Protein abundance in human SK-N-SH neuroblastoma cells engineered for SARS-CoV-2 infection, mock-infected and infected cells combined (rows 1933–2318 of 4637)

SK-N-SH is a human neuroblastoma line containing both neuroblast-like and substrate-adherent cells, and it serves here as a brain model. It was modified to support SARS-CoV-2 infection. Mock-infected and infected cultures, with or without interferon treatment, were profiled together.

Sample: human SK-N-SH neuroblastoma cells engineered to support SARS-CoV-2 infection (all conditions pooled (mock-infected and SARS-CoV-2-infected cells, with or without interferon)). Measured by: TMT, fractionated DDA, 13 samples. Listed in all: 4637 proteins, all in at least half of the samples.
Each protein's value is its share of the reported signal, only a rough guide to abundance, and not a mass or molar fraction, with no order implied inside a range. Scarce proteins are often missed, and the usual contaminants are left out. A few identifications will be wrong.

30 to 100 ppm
AASDHPPT; ABCF3; ABHD14B; ACY1; ADAM10; ADO; ADSL; AK4; AKAP9; ALDH16A1; AP1G1; AP2A2; AQR; ARFGAP1; ARFGAP3; ARID1A; ARMC1; ARMCX1; ARPC5L; ARPP19; ASAP1; ASCC3; ASDURF; ASL; ATAD1.
ATF1; ATL3; ATP2B1; ATP5F1EP2/ATP5F1E; ATP5ME; ATP5MK; ATP6V1C1; ATP6V1D; ATP6V1F; B2M; B3GAT3; BCAS2; BICD2; BPNT2; C11orf54; C11orf98; CAB39; CACNA2D1; CAMK2G; CAMSAP2; CAPZA2; CASP3; CBS; CCDC6; CCNB1.
CDH2; CDKN2AIPNL; CEND1; CHMP5; CISD1; CLASP1; CLPP; CLUH; CNPY3; CNRIP1; COA7; COASY; COPS5; COPS7B; CPSF4; CRAT; CTNNBL1; CTR9; CTSC; CUL3; CYB5R3; CYCS; CYRIB; DBR1; DCX.
DCXR; DERA; DHFR; DHRS4; DHX16; DHX38; DLG1; DNAJB4; DR1; DRG2; DUSP3; DYNLRB1/DYNLRB2; ECI1; ECI2; EDIL3; EIF2B1; ELAC2; EMC7; EMC8; EMG1; ENO3; ENY2; EPS15; ERVK3-1; ESYT2.
EXOSC2; FAHD1; FAM3C; FAU; FBLL1; FBLN1; FGF2; FKBP15; FKBP5; FLAD1; FLOT2; FMN1; FN3KRP; FOXK1; FSD1; GAMT; GATAD2B; GBP2; GCLM; GCSH; GFM2; GFPT2; GIT1; GLIPR2; GLRX5.
GLYR1; GMPPB; GMPR2; GNA13; GNAI1; GNAS; GNG5; GNPDA1/GNPDA2; GOLGA3; GOLGA4; GOLPH3; GON7; GPKOW; GSDME; GTF2E2; H6PD; HAGH; HAT1; HDAC6; HK2; HLA-B; HMGN3; HOMER3; HS1BP3; HSP90AB4P.
HSPE1-MOB4; IDE; IDI1; IGF2; ILKAP; ILVBL; IRF2BP1; IRF2BPL; IRGQ; IWS1; KIAA1143; KIF3B; KPNA3; KRAS; LANCL1; LAS1L; LSM6; LSM8; LYPLAL1; LYRM4; MAGOHB/MAGOH; MAN2B1; MAP1LC3B2/MAP1LC3B; MAP2K2; MAP2K4.
MAP4K4; MAP4K5; MECP2; MGMT; MGST3; MICOS13; MIX23; MMP14; MRPL10; MRPL16; MRPL17; MRPL22; MRPL32; MRPL4; MRPL42; MRPL47; MRPL50; MRPL57; MRPS18A; MRPS26; MT-ATP8; MTA1; MTHFD2; MTX2; NAGK.
NCAPD2; NCKAP1; NCLN; NDUFA7; NDUFA8; NDUFB4; NDUFB6; NDUFS3; NDUFS5; NEFL; NELFB; NEMF; NIP7; NIT1; NOB1; NOL11; NOL3; NOL6; NOL9; NOP14; NOP53; NOSIP; NPM3; NRDC; NUB1.
NUDCD1; NUP155; NUP205; NUP35; NUP50; NXT2; OGFR; OGT; OSBPL8; OVCA2; PAK1IP1; PARN; PARVA; PCYT1A/PCYT1B; PDCD4; PDCL3; PDE12; PGRMC2; PHC2; PIK3C3; PKN1; PLAT; PNKP; PODXL; POLDIP2.
POLR1C; POLR2E; POR; PPIG; PPM1F; PPP1R10; PPP2R5D; PPP4R2; PRKRIP1; PSMD5; PSMD8; PTCD3; PTP4A2/PTP4A1; PTPA; PUM1; QPRT; RAB1A; RAB35; RABEP2; RABL6; RAD21; RALB; RAMAC/RAMACL; RAP2B; RAVER1.
RB1; RBBP9; RBM15; REEP5; RFC3; RIC8A; RLIG1; RNASEH2A; RNASET2; RPA2; RPAP3; RPE; RPL22L1; RPS27L; RRM2; SAFB2; SAMHD1; SAP30BP; SAR1A/SAR1B; SARM1; SCAF8; SEMA3C; SEPHS1; SEPTIN6; SF3B5.
SF3B6; SH3GLB2; SHC1; SKIC8; SLAIN2; SLC25A1; SLC25A11; SLC4A1AP; SMAD4; SMN1; SMU1; SNAP29; SNRPG/SNRPGP15; SNX27; SP100; SPATS2; SPR; SRSF4; STAM2; STAMBP; STK10; STT3B; STX4; STX5; SUN1.
SUPT6H; SURF6; SYNM; SZRD1; TACO1; TAGLN3; TATDN1; TBCD; TBL3; TECR; TGOLN2; THOC3; THOC7; TIAL1; TIGAR; TIMM8B; TKFC; TMEM263; TMF1; TOMM22; TRADD; TRMT61A; TRNT1; TRUB1; TSN.
TST; TTC4; TTN; TXLNG; UBA5; UBE2D3/UBE2D2; UBL4A; UBR7; UBXN1; UBXN4; UBXN6; UQCRH/UQCRHL; UQCRQ; UROD; USP39; UTP11; UTP4; VIPAS39; VMA22; VPS13C; VPS25; VWA8; WDR11; WDR18; WDR26.
WDR3; WDR5; WIPF1; YTHDF2; ZC3H4; ZC3HAV1L; ZC3HC1; ZMPSTE24; ZNF207; ZNF787; ZNRD2.